SLD1 (Delta(8)-fatty-acid desaturase 1) in Arabidopsis thaliana

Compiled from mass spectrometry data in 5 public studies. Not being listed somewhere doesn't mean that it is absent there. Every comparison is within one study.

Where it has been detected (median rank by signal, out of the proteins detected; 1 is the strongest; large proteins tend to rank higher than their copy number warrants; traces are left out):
  seedling: no. 2800 of 4600 (3 studies, 1800 to 3100)

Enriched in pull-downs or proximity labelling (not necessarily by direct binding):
  streptavidin pull-downs of biotinylated proteins from 4-day-old Arabidopsis thaliana seedlings; PNET1-TurboID pull-down vs wild type: quantified only in PNET1-TurboID (n=2)

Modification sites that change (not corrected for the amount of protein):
  K237 ubiquitination (K-ε-GG) (Q9ZRP7): 10-day-old Arabidopsis thaliana seedlings; dexamethasone (10 µM, 6 h, VND7 induction) vs mock, in VND7-VP16-GR line: 9.3-fold higher (n=4)